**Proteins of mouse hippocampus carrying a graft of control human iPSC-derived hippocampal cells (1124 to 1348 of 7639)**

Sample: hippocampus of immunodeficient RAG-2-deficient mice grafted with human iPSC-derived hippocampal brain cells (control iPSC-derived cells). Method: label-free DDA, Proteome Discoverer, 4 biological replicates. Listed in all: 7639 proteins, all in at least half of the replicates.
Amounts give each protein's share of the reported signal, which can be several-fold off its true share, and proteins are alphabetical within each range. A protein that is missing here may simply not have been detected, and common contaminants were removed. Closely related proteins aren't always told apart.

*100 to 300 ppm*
gene,accession,description,organism
ACSL4,O60488,Long-chain-fatty-acid--CoA ligase 4,Homo sapiens
ADK,P55263,Adenosine kinase,Homo sapiens
AK3,Q9UIJ7,"GTP:AMP phosphotransferase AK3, mitochondrial",Homo sapiens
ALCAM,Q13740,CD166 antigen,Homo sapiens
ALDH4A1,P30038,"Delta-1-pyrroline-5-carboxylate dehydrogenase, mitochondrial",Homo sapiens
Aldh5a1,Q8BWF0,"Succinate-semialdehyde dehydrogenase, mitochondrial",Mus musculus
AMPD2,Q01433,AMP deaminase 2,Homo sapiens
Ap1m1,P35585,AP-1 complex subunit mu-1,Mus musculus
AP3B2,Q13367,AP-3 complex subunit beta-2,Homo sapiens
APLP2,Q06481,Amyloid beta precursor like protein 2,Homo sapiens
ARHGEF2,Q92974,Rho guanine nucleotide exchange factor 2,Homo sapiens
ARL3,P36405,ADP-ribosylation factor-like protein 3,Homo sapiens
CELF2,O95319,CUGBP Elav-like family member 2,Homo sapiens
Cfl2,P45591,Cofilin-2,Mus musculus
Chchd3,Q9CRB9,MICOS complex subunit Mic19,Mus musculus
CHL1,O00533,Neural cell adhesion molecule L1-like protein,Homo sapiens
CLSTN1,O94985,Calsyntenin-1,Homo sapiens
CLTB,P09497,Clathrin light chain B,Homo sapiens
CLU,P10909,Clusterin,Homo sapiens
CMAS,Q8NFW8,N-acylneuraminate cytidylyltransferase,Homo sapiens
Cntn1,P12960,Contactin-1,Mus musculus
Cops2,P61202,COP9 signalosome complex subunit 2,Mus musculus
CRYZ,Q08257,Quinone oxidoreductase,Homo sapiens
CSDE1,O75534,Cold shock domain-containing protein E1,Homo sapiens
CUL3,Q13618,Cullin-3,Homo sapiens
DBI,P07108,Acyl-CoA-binding protein,Homo sapiens
DBNL,Q9UJU6,Drebrin-like protein,Homo sapiens
DENR,O43583,Density-regulated protein,Homo sapiens
Dhx15,O35286,ATP-dependent RNA helicase DHX15,Mus musculus
DNM3,Q9UQ16,Dynamin-3,Homo sapiens
DYNLRB1,Q9NP97,Dynein light chain roadblock-type 1,Homo sapiens
EEA1,Q15075,Early endosome antigen 1,Homo sapiens
EHD1,Q9H4M9,EH domain-containing protein 1,Homo sapiens
Eif2s3x,Q9Z0N1,"Eukaryotic translation initiation factor 2 subunit 3, X-linked",Mus musculus
Eif4a1,P60843,Eukaryotic initiation factor 4A-I,Mus musculus
ERC1,Q8IUD2,ELKS/Rab6-interacting/CAST family member 1,Homo sapiens
Gap43,P06837,Neuromodulin,Mus musculus
Gk,Q64516,Glycerol kinase,Mus musculus
GSN,P06396,Gelsolin,Homo sapiens
GSS,P48637,Glutathione synthetase,Homo sapiens
GSTM3,P21266,Glutathione S-transferase Mu 3,Homo sapiens
Gstp1,P19157,Glutathione S-transferase P 1,Mus musculus
GUK1,Q16774,Guanylate kinase,Homo sapiens
HDGFL3,Q9Y3E1,Hepatoma-derived growth factor-related protein 3,Homo sapiens
Hint1,P70349,Adenosine 5'-monophosphoramidase HINT1,Mus musculus
Homer1,Q9Z2Y3,Homer protein homolog 1,Mus musculus
IGSF8,Q969P0,Immunoglobulin superfamily member 8,Homo sapiens
IMPA1,P29218,Inositol monophosphatase 1,Homo sapiens
Iqsec2,Q5DU25,IQ motif and SEC7 domain-containing protein 2,Mus musculus
ITSN1,Q15811,Intersectin-1,Homo sapiens
KIF3B,O15066,Kinesin-like protein KIF3B,Homo sapiens
LDHA,P00338,L-lactate dehydrogenase A chain,Homo sapiens
LGI1,O95970,Leucine-rich glioma-inactivated protein 1,Homo sapiens
MAP1S,Q66K74,Microtubule-associated protein 1S,Homo sapiens
MCU,Q8NE86,"Calcium uniporter protein, mitochondrial",Homo sapiens
Mobp,Q9D2P8,Myelin-associated oligodendrocyte basic protein,Mus musculus
MPP2,Q14168,MAGUK p55 subfamily member 2,Homo sapiens
NAMPT,P43490,Nicotinamide phosphoribosyltransferase,Homo sapiens
NAP1L4,Q99733,Nucleosome assembly protein 1-like 4,Homo sapiens
NAV1,Q8NEY1,Neuron navigator 1,Homo sapiens
Ncald,Q91X97,Neurocalcin-delta,Mus musculus
NCDN,Q9UBB6,Neurochondrin,Homo sapiens
NDUFA12,Q9UI09,NADH dehydrogenase [ubiquinone] 1 alpha subcomplex subunit 12,Homo sapiens
NDUFA5,Q16718,NADH dehydrogenase [ubiquinone] 1 alpha subcomplex subunit 5,Homo sapiens
NDUFS6,O75380,"NADH dehydrogenase [ubiquinone] iron-sulfur protein 6, mitochondrial",Homo sapiens
NECAP1,Q8NC96,Adaptin ear-binding coat-associated protein 1,Homo sapiens
NEDD8,Q15843,Ubiquitin-like protein NEDD8,Homo sapiens
Nefm,P08553,Neurofilament medium polypeptide,Mus musculus
NES,P48681,Nestin,Homo sapiens
NIT2,Q9NQR4,Omega-amidase NIT2,Homo sapiens
NME1,P15531,Nucleoside diphosphate kinase A,Homo sapiens
NPTXR,O95502,Neuronal pentraxin receptor,Homo sapiens
NSF,P46459,Vesicle-fusing ATPase,Homo sapiens
Nutf2,P61971,Nuclear transport factor 2,Mus musculus
OGT,O15294,UDP-N-acetylglucosamine--peptide N-acetylglucosaminyltransferase 110 kDa subunit,Homo sapiens
PCYT2,Q99447,Ethanolamine-phosphate cytidylyltransferase,Homo sapiens
PDCD6IP,Q8WUM4,Programmed cell death 6-interacting protein,Homo sapiens
PDE2A,O00408,"cGMP-dependent 3',5'-cyclic phosphodiesterase",Homo sapiens
PFKL,P17858,"ATP-dependent 6-phosphofructokinase, liver type",Homo sapiens
Pfn2,Q9JJV2,Profilin-2,Mus musculus
PIP4K2B,P78356,Phosphatidylinositol 5-phosphate 4-kinase type-2 beta,Homo sapiens
PLPPR4,Q7Z2D5,Phospholipid phosphatase-related protein type 4,Homo sapiens
PLS3,P13797,Plastin-3,Homo sapiens
POR,P16435,NADPH--cytochrome P450 reductase,Homo sapiens
PPP2R5E,Q16537,Serine/threonine-protein phosphatase 2A 56 kDa regulatory subunit epsilon isoform,Homo sapiens
Prdx5,P99029,"Peroxiredoxin-5, mitochondrial",Mus musculus
PRPF8,Q6P2Q9,Pre-mRNA-processing-splicing factor 8,Homo sapiens
PSIP1,O75475,PC4 and SFRS1-interacting protein,Homo sapiens
Psma2,P49722,Proteasome subunit alpha type-2,Mus musculus
Psma3,O70435,Proteasome subunit alpha type-3,Mus musculus
PSMD10,O75832,26S proteasome non-ATPase regulatory subunit 10,Homo sapiens
PSMD12,O00232,26S proteasome non-ATPase regulatory subunit 12,Homo sapiens
RALB,P11234,Ras-related protein Ral-B,Homo sapiens
RAP2A,P10114,Ras-related protein Rap-2a,Homo sapiens
RARS1,P54136,"Arginine--tRNA ligase, cytoplasmic",Homo sapiens
Rida,P52760,2-iminobutanoate/2-iminopropanoate deaminase,Mus musculus
Rpl18,P35980,Large ribosomal subunit protein eL18,Mus musculus
Rpl18a,P62717,Large ribosomal subunit protein eL20,Mus musculus
Rpl22,P67984,Large ribosomal subunit protein eL22,Mus musculus
Rpl23,P62830,Large ribosomal subunit protein uL14,Mus musculus
RPN2,P04844,Dolichyl-diphosphooligosaccharide--protein glycosyltransferase subunit 2,Homo sapiens
RRAGC,Q9HB90,Ras-related GTP-binding protein C,Homo sapiens
Rras2,P62071,Ras-related protein R-Ras2,Mus musculus
RUVBL2,Q9Y230,RuvB-like 2,Homo sapiens
SDHB,P21912,"Succinate dehydrogenase [ubiquinone] iron-sulfur subunit, mitochondrial",Homo sapiens
SEC31A,O94979,Protein transport protein Sec31A,Homo sapiens
SERPINE2,P07093,Glia-derived nexin,Homo sapiens
SHTN1,A0MZ66,Shootin-1,Homo sapiens
SLC17A7,Q9P2U7,Vesicular glutamate transporter 1,Homo sapiens
SLC25A1,P53007,"Tricarboxylate transport protein, mitochondrial",Homo sapiens
Slc6a17,Q8BJI1,Sodium-dependent neutral amino acid transporter SLC6A17,Mus musculus
SLC8A1,P32418,Sodium/calcium exchanger 1,Homo sapiens
SMS,P52788,Spermine synthase,Homo sapiens
SNX3,O60493,Sorting nexin-3,Homo sapiens
Srsf3,P84104,Serine/arginine-rich splicing factor 3,Mus musculus
SYNJ1,O43426,Synaptojanin-1,Homo sapiens
TBCA,O75347,Tubulin-specific chaperone A,Homo sapiens
TIPRL,O75663,TIP41-like protein,Homo sapiens
TLN1,Q9Y490,Talin-1,Homo sapiens
TRIO,O75962,Triple functional domain protein,Homo sapiens
WDR37,Q9Y2I8,WD repeat-containing protein 37,Homo sapiens
YKT6,O15498,Synaptobrevin homolog YKT6,Homo sapiens

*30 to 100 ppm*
symbol,protein id,description,matched species
ACOT2,P49753,"Acyl-coenzyme A thioesterase 2, mitochondrial",Homo sapiens
ACP1,P24666,Low molecular weight phosphotyrosine protein phosphatase,Homo sapiens
Acta1,P68134,"Actin, alpha skeletal muscle",Mus musculus
ACYP2,P14621,Acylphosphatase-2,Homo sapiens
Add1,Q9QYC0,Alpha-adducin,Mus musculus
AHSA1,O95433,Activator of 90 kDa heat shock protein ATPase homolog 1,Homo sapiens
Ahsg,P29699,Alpha-2-HS-glycoprotein,Mus musculus
ANXA2,P07355,Annexin A2,Homo sapiens
AP2A1,O95782,AP-2 complex subunit alpha-1,Homo sapiens
ARCN1,P48444,Coatomer subunit delta,Homo sapiens
ARF4,P18085,ADP-ribosylation factor 4,Homo sapiens
Atp5f1d,Q9D3D9,"ATP synthase F(1) complex subunit delta, mitochondrial",Mus musculus
Atp5mf,P56135,"ATP synthase F(0) complex subunit f, mitochondrial",Mus musculus
ATXN10,Q9UBB4,Ataxin-10,Homo sapiens
BAIAP2,Q9UQB8,BAR/IMD domain-containing adapter protein 2,Homo sapiens
BLVRA,P53004,Biliverdin reductase A,Homo sapiens
BSN,Q9UPA5,Protein bassoon,Homo sapiens
CAPNS1,P04632,Calpain small subunit 1,Homo sapiens
CD59,P13987,CD59 glycoprotein,Homo sapiens
CDC37,Q16543,Hsp90 co-chaperone Cdc37,Homo sapiens
CLIC4,Q9Y696,Chloride intracellular channel protein 4,Homo sapiens
COL14A1,Q05707,Collagen alpha-1(XIV) chain,Homo sapiens
CRAT,P43155,Carnitine O-acetyltransferase,Homo sapiens
Ctsd,P18242,Cathepsin D,Mus musculus
CYB5R1,Q9UHQ9,NADH-cytochrome b5 reductase 1,Homo sapiens
Cyc1,Q9D0M3,"Cytochrome c1, heme protein, mitochondrial",Mus musculus
Dbi,P31786,Acyl-CoA-binding protein,Mus musculus
DDOST,P39656,Dolichyl-diphosphooligosaccharide--protein glycosyltransferase 48 kDa subunit,Homo sapiens
DNAJA4,Q8WW22,DnaJ homolog subfamily A member 4,Homo sapiens
EIF5,P55010,Eukaryotic translation initiation factor 5,Homo sapiens
Elob,P62869,Elongin-B,Mus musculus
ERP44,Q9BS26,Endoplasmic reticulum resident protein 44,Homo sapiens
FAM162A,Q96A26,Protein FAM162A,Homo sapiens
Fn1,P11276,Fibronectin,Mus musculus
FN3K,Q9H479,Fructosamine-3-kinase,Homo sapiens
FSD1,Q9BTV5,Fibronectin type III and SPRY domain-containing protein 1,Homo sapiens
FUBP1,Q96AE4,Far upstream element-binding protein 1,Homo sapiens
Gpd1,P13707,"Glycerol-3-phosphate dehydrogenase [NAD(+)], cytoplasmic",Mus musculus
Gpd1l,Q3ULJ0,Glycerol-3-phosphate dehydrogenase 1-like protein,Mus musculus
Gprin3,Q8BWS5,G protein-regulated inducer of neurite outgrowth 3,Mus musculus
GPS1,Q13098,COP9 signalosome complex subunit 1,Homo sapiens
GRIPAP1,Q4V328,GRIP1-associated protein 1,Homo sapiens
HNRNPH3,P31942,Heterogeneous nuclear ribonucleoprotein H3,Homo sapiens
HSDL1,Q3SXM5,Inactive hydroxysteroid dehydrogenase-like protein 1,Homo sapiens
Kcnab2,P62482,Voltage-gated potassium channel subunit beta-2,Mus musculus
KIAA0513,O60268,Uncharacterized protein KIAA0513,Homo sapiens
KIF5B,P33176,Kinesin-1 heavy chain,Homo sapiens
KTN1,Q86UP2,Kinectin,Homo sapiens
LRRC59,Q96AG4,Leucine-rich repeat-containing protein 59,Homo sapiens
MAPRE1,Q15691,Microtubule-associated protein RP/EB family member 1,Homo sapiens
MCCC2,Q9HCC0,"Methylcrotonoyl-CoA carboxylase beta chain, mitochondrial",Homo sapiens
MT3,P25713,Metallothionein-3,Homo sapiens
NAGK,Q9UJ70,N-acetyl-D-glucosamine kinase,Homo sapiens
NANS,Q9NR45,N-acetylneuraminate-9-phosphate synthase,Homo sapiens
NAXE,Q8NCW5,NAD(P)H-hydrate epimerase,Homo sapiens
NDUFB9,Q9Y6M9,NADH dehydrogenase [ubiquinone] 1 beta subcomplex subunit 9,Homo sapiens
NDUFS5,O43920,NADH dehydrogenase [ubiquinone] iron-sulfur protein 5,Homo sapiens
NDUFV1,P49821,"NADH dehydrogenase [ubiquinone] flavoprotein 1, mitochondrial",Homo sapiens
Nefl,P08551,Neurofilament light polypeptide,Mus musculus
NEGR1,Q7Z3B1,Neuronal growth regulator 1,Homo sapiens
OGDHL,Q9ULD0,"2-oxoglutarate dehydrogenase-like, mitochondrial",Homo sapiens
Park7,Q99LX0,Parkinson disease protein 7 homolog,Mus musculus
Pfn1,P62962,Profilin-1,Mus musculus
Prmt1,Q9JIF0,Protein arginine N-methyltransferase 1,Mus musculus
PRMT5,O14744,Protein arginine N-methyltransferase 5,Homo sapiens
Psma4,Q9R1P0,Proteasome subunit alpha type-4,Mus musculus
PSMD7,P51665,26S proteasome non-ATPase regulatory subunit 7,Homo sapiens
PTN,P21246,Pleiotrophin,Homo sapiens
Ptprz1,B9EKR1,Receptor-type tyrosine-protein phosphatase zeta,Mus musculus
Rbbp4,Q60972,Histone-binding protein RBBP4,Mus musculus
RDX,P35241,Radixin,Homo sapiens
RGS7,P49802,Regulator of G-protein signaling 7,Homo sapiens
Rph3a,P47708,Rabphilin-3A,Mus musculus
RPL13,P26373,Large ribosomal subunit protein eL13,Homo sapiens
Rpl28,P41105,Large ribosomal subunit protein eL28,Mus musculus
RPL35A,P18077,Large ribosomal subunit protein eL33,Homo sapiens
RPL7,P18124,Large ribosomal subunit protein uL30,Homo sapiens
Rps15a,P62245,Small ribosomal subunit protein uS8,Mus musculus
RPS21,P63220,Small ribosomal subunit protein eS21,Homo sapiens
Rps23,P62267,Small ribosomal subunit protein uS12,Mus musculus
Rtn1,Q8K0T0,Reticulon-1,Mus musculus
RTN3,O95197,Reticulon-3,Homo sapiens
SAE1,Q9UBE0,SUMO-activating enzyme subunit 1,Homo sapiens
SELENOH,Q8IZQ5,Selenoprotein H,Homo sapiens
SF3B1,O75533,Splicing factor 3B subunit 1,Homo sapiens
Sirpa,P97797,Tyrosine-protein phosphatase non-receptor type substrate 1,Mus musculus
Snrnp200,Q6P4T2,U5 small nuclear ribonucleoprotein 200 kDa helicase,Mus musculus
SORD,Q00796,Sorbitol dehydrogenase,Homo sapiens
Srsf2,Q62093,Serine/arginine-rich splicing factor 2,Mus musculus
SYNGR3,O43761,Synaptogyrin-3,Homo sapiens
SYT7,O43581,Synaptotagmin-7,Homo sapiens
TANC2,Q9HCD6,Protein TANC2,Homo sapiens
TBC1D24,Q9ULP9,TBC1 domain family member 24,Homo sapiens
TMED10,P49755,Transmembrane emp24 domain-containing protein 10,Homo sapiens
TPPP,O94811,Tubulin polymerization-promoting protein,Homo sapiens
TXNRD1,Q16881,"Thioredoxin reductase 1, cytoplasmic",Homo sapiens
Ube2m,P61082,NEDD8-conjugating enzyme Ubc12,Mus musculus
UGGT1,Q9NYU2,UDP-glucose:glycoprotein glucosyltransferase 1,Homo sapiens
USO1,O60763,General vesicular transport factor p115,Homo sapiens
WARS1,P23381,"Tryptophan--tRNA ligase, cytoplasmic",Homo sapiens
XPO7,Q9UIA9,Exportin-7,Homo sapiens
YWHAH,Q04917,14-3-3 protein eta,Homo sapiens
ZC2HC1A,Q96GY0,Zinc finger C2HC domain-containing protein 1A,Homo sapiens